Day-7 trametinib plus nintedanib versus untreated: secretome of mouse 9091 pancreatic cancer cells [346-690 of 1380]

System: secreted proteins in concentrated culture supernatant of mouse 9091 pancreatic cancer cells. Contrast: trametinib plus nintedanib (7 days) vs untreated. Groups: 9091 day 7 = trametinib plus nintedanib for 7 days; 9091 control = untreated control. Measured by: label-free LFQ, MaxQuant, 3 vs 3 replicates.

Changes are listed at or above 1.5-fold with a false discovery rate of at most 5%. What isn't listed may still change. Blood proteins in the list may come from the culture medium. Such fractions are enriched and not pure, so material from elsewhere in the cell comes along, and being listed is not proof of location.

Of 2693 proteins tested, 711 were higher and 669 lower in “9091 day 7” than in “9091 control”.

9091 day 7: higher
Gene	Fold	Same direction in
Uba2	4.4x	3/3
Map2	4.4x	3/3
Pcdh7	4.4x	3/3
Col3a1	4.4x	3/3
Pccb	4.4x	3/3
Comp	4.3x	3/3
Khdrbs1	4.3x	3/3
Col6a2	4.3x	3/3
Suclg2	4.2x	3/3
Gpc4	4.2x	3/3
Fbln5	4.2x	3/3
Nucks1	4.1x	3/3
Ak1	4.1x	3/3
Lrp6	4.1x	3/3
Mmp2	4.1x	3/3
Acaa2	4.1x	3/3
Myh10	4.1x	3/3
Adamts1	4.1x	3/3
U2af1	4x	3/3
Galm	4x	3/3
Eif4a2	4x	3/3
Adk	4x	3/3
Scarf2	4x	3/3
Lamp2	4x	3/3
Pts	4x	3/3
Rbbp9	4x	3/3
Edil3	3.9x	3/3
Xpo7	3.9x	3/3
Ddx17	3.9x	3/3
Ash2l	3.9x	3/3
Spr	3.9x	3/3
Phf5a	3.9x	3/3
Idh3a	3.9x	3/3
Plrg1	3.9x	3/3
Luc7l3	3.8x	3/3
Nudt21	3.8x	3/3
S100a1	3.8x	3/3
Aldh1a1	3.8x	3/3
Fkbp7	3.8x	3/3
Susd5	3.8x	3/3
Matn3	3.8x	3/3
Ldhb	3.8x	3/3
Nectin3	3.8x	3/3
Crot	3.8x	3/3
Pdxdc1	3.8x	3/3
Unc45b	3.7x	3/3
Pcdhga5	3.7x	3/3
Hmgb1	3.7x	3/3
Tor1aip1	3.7x	3/3
Hdac1	3.7x	3/3
Rps6ka3	3.7x	3/3
Cryz	3.6x	3/3
Znf207	3.6x	3/3
Atp6v1h	3.6x	3/3
Q91V76	3.6x	3/3
Puf60	3.5x	3/3
Idh1	3.5x	3/3
Crip1	3.5x	3/3
Apip	3.4x	3/3
Adss1	3.4x	3/3
Gmps	3.4x	3/3
Aldh9a1	3.4x	3/3
Khsrp	3.4x	3/3
Pfn2	3.4x	3/3
Phpt1	3.4x	3/3
Fkbp9	3.4x	3/3
Bphl	3.4x	3/3
Adgrl2	3.4x	3/3
Nlgn4l	3.4x	3/3
Ddt	3.3x	3/3
Ncstn	3.3x	3/3
Uchl1	3.3x	3/3
Parp3	3.3x	3/3
Matr3	3.3x	3/3
Pcbd2	3.3x	3/3
Cd99	3.3x	3/3
Pir	3.3x	3/3
Apex1	3.2x	3/3
Scrn1	3.2x	3/3
Lamp1	3.2x	3/3
Col8a1	3.2x	3/3
Ctbp2	3.2x	3/3
Tcea1	3.2x	3/3
H6pd	3.2x	3/3
Ftl1	3.2x	3/3
Pycard	3.2x	3/3
Marcksl1	3.2x	3/3
Sf3a3	3.2x	3/3
Chchd2	3.2x	2/2
Npepl1	3.2x	3/3
Akr1e2	3.2x	3/3
Acp2	3.2x	3/3
Mta2	3.2x	3/3
Chd4	3.1x	3/3
Tbl1x	3.1x	3/3
Sf3a1	3.1x	3/3
Pld3	3.1x	3/3
Adh5	3.1x	3/3
Scarb2	3.1x	3/3
Csrp1	3.1x	3/3
S100b	3.1x	3/3
Sf3a2	3.1x	3/3
Anp32a	3.1x	3/3
Pdgfrl	3.1x	3/3
Mtrex	3x	3/3
Prnp	3x	3/3
Zc3h18	3x	3/3
Scp2	3x	3/3
Banf1	3x	3/3
Tgfbr3	3x	3/3
Naxe	3x	3/3
Acin1	3x	3/3
Acyp1	3x	3/3
Sod1	3x	3/3
Ptms	3x	3/3
Cd99l2	3x	3/3
Srsf3	3x	3/3
Tns1	2.9x	3/3
Cul4b	2.9x	3/3
Sephs1	2.9x	3/3
Rida	2.9x	3/3
Pcnp	2.9x	3/3
Gorasp2	2.9x	3/3
Mccc1	2.9x	3/3
Htatsf1	2.9x	3/3
Creb1/Crem	2.9x	2/2
Snu13	2.9x	3/3
Bcat2	2.9x	3/3
Man1a1	2.9x	3/3
Tkt	2.9x	3/3
Hnrnpu	2.9x	3/3
Tpbg	2.9x	3/3
H1-4	2.8x	3/3
Nectin2	2.8x	3/3
Hagh	2.8x	3/3
Hnrnpr	2.8x	3/3
Mdh1	2.8x	3/3
Ptprk	2.8x	3/3
S100a13	2.8x	3/3
Ppp4r2	2.8x	3/3
Hmgn3	2.8x	3/3
Prdx3	2.8x	3/3
U2af2	2.8x	3/3
Nmral1	2.8x	3/3
Rbp1	2.8x	3/3
Aldh2	2.8x	3/3
Gatd3	2.8x	3/3
Pds5b	2.8x	3/3
Aamdc	2.8x	3/3
Abhd14b	2.7x	3/3
Farsa	2.7x	3/3
Hnrnpd	2.7x	3/3
Smap	2.7x	3/3
Ube2i	2.7x	3/3
Coro7	2.7x	3/3
Hnrnpll	2.7x	3/3
Rabep1	2.7x	3/3
Csnk2a1	2.7x	3/3
Tgfb3	2.7x	3/3
Wdr5	2.7x	3/3
Trim28	2.7x	3/3
Bace1	2.7x	3/3
Itgbl1	2.6x	3/3
Hnrnph1/Hnrnph2	2.6x	3/3
Marcks	2.6x	3/3
Prdx5	2.6x	3/3
Tcof1	2.6x	3/3
Hdgf	2.6x	3/3
Pitrm1	2.6x	3/3
Ggps1	2.6x	3/3
Dtd2	2.5x	3/3
Vps4b	2.5x	3/3
Atp6v1f	2.5x	3/3

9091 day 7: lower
Gene name	Fold	Same direction in
Cluh	5.4x	3/3
Rtn3	5.3x	3/3
Megf10	5.3x	3/3
Gask1b	5.2x	3/3
Sema3c	5.2x	3/3
B2m	5.2x	3/3
App	5x	3/3
Gxylt1	5x	2/2
Cth	5x	3/3
Galnt4	5x	3/3
Thbs2	4.9x	3/3
Qsox2	4.9x	3/3
Hspa13	4.9x	3/3
Ndst1	4.8x	3/3
Qpct	4.8x	3/3
Hal	4.8x	2/2
Csf1	4.8x	3/3
Tnfrsf23	4.8x	3/3
Slc12a2	4.7x	3/3
Ctsz	4.7x	3/3
Hmgcs1	4.7x	2/2
Igfbp4	4.7x	3/3
Tor1a	4.6x	2/2
Vil1	4.6x	3/3
Il1rap	4.6x	3/3
Atp6ap2	4.5x	3/3
Minpp1	4.5x	3/3
Galns	4.4x	3/3
Slc3a2	4.4x	3/3
Plod1	4.4x	3/3
Fuom	4.4x	2/2
Erp44	4.4x	3/3
Lgmn	4.3x	3/3
Igfbp3	4.3x	3/3
Otud4	4.3x	2/2
Tpp1	4.3x	3/3
B4galt5	4.3x	3/3
Kpna1	4.2x	2/2
Qsox1	4.1x	3/3
Ctsc	4.1x	3/3
Cpe	4.1x	3/3
Ifnar2	4x	3/3
Calu	4x	3/3
Oaf	4x	3/3
Cspg4	4x	3/3
Adss2	4x	3/3
Prmt3	3.9x	3/3
Asah1	3.9x	3/3
Adpgk	3.9x	2/2
Anxa8	3.9x	3/3
Atp6ap1	3.9x	3/3
Gys1	3.9x	3/3
Krt8	3.9x	3/3
Ccn1	3.8x	3/3
Slc39a10	3.8x	3/3
Ctsb	3.8x	3/3
Dnajb11	3.8x	3/3
Snx4	3.8x	2/2
Tgfbi	3.7x	3/3
Ctbs	3.7x	3/3
Krt18	3.7x	3/3
Acaca	3.7x	3/3
Ctsa	3.7x	3/3
Aplp2	3.7x	3/3
Ly96	3.6x	3/3
Slc39a6	3.6x	3/3
Fuca2	3.6x	3/3
Col18a1	3.6x	3/3
Itgb4	3.5x	3/3
Psat1	3.5x	3/3
Map1b	3.5x	3/3
Adam15	3.5x	3/3
Gcnt1	3.5x	3/3
Slc38a2	3.5x	3/3
Fst	3.5x	3/3
Itga5	3.5x	3/3
Eml4	3.5x	3/3
Neu1	3.4x	3/3
Kif3a	3.4x	3/3
Inf2	3.4x	3/3
Rtn4	3.4x	3/3
Sema7a	3.4x	3/3
Ppib	3.4x	3/3
Pofut2	3.4x	3/3
Lama5	3.3x	3/3
Crabp1	3.3x	3/3
Cd151	3.3x	3/3
Grn	3.3x	3/3
Krt19	3.3x	3/3
Sdf4	3.3x	3/3
Sparc	3.2x	3/3
Sulf2	3.2x	3/3
Cln5	3.2x	3/3
Fkbp10	3.2x	3/3
Avil	3.2x	3/3
Plec	3.2x	3/3
Cars1	3.2x	3/3
Psph	3.2x	3/3
Naa25	3.1x	3/3
Tor1aip2	3.1x	3/3
Eif4g2	3.1x	3/3
Hspg2	3.1x	3/3
Cdh13	3.1x	3/3
Clns1a	3.1x	3/3
Crybg1	3.1x	3/3
Q80UB0	3.1x	2/2
Itm2c	3x	3/3
Hexb	3x	3/3
Plcl1/Plcl2	3x	3/3
Galnt10	3x	3/3
Ext1	3x	3/3
Ext2	2.9x	3/3
Mgat2	2.9x	3/3
Stat1	2.9x	2/2
Fstl3	2.9x	3/3
Cd109	2.9x	3/3
Fam20c	2.9x	3/3
Twsg1	2.9x	3/3
Hyou1	2.9x	3/3
Kpnb1	2.9x	3/3
Ctsh	2.9x	3/3
Adgrl3	2.9x	3/3
Slc20a2	2.9x	2/2
Rsl1d1	2.8x	2/2
Thsd4	2.8x	3/3
Tspan4	2.8x	2/2
Xxylt1	2.8x	3/3
Cd81	2.8x	3/3
Nadk	2.8x	3/3
Rpl5	2.8x	3/3
Sqstm1	2.8x	3/3
Pcdhga7	2.8x	3/3
Ctsd	2.8x	3/3
Spn	2.8x	2/2
Gla	2.7x	3/3
Nid1	2.7x	3/3
Scrib	2.7x	3/3
Ybx3	2.7x	3/3
Hexa	2.7x	3/3
Larp1	2.7x	3/3
Rps17	2.7x	3/3
Metrnl	2.7x	3/3
Phactr4	2.6x	3/3
Chid1	2.6x	2/2
Igsf8	2.6x	3/3
Lrrfip1	2.6x	3/3
Lrrc59	2.6x	3/3
Cpne3	2.6x	3/3
Cav2	2.6x	2/2
Met	2.6x	3/3
Mogs	2.6x	3/3
Ctla2a	2.6x	3/3
Clic4	2.6x	3/3
Galc	2.6x	3/3
Nptn	2.6x	3/3
Fam3c	2.6x	3/3
Psap	2.6x	3/3
Smpd1	2.5x	3/3
Akap9	2.5x	3/3
Kitlg	2.5x	3/3
Hyal1	2.5x	2/2
Tgfb1	2.5x	3/3
Usp15	2.5x	3/3
Mydgf	2.5x	3/3
Kpna3	2.5x	3/3
Tor3a	2.4x	3/3
Ilk	2.4x	3/3
Cnot1	2.4x	3/3
Lman2	2.4x	3/3
Pla2g4a	2.4x	3/3
Dync2h1	2.4x	3/3
Vim	2.4x	3/3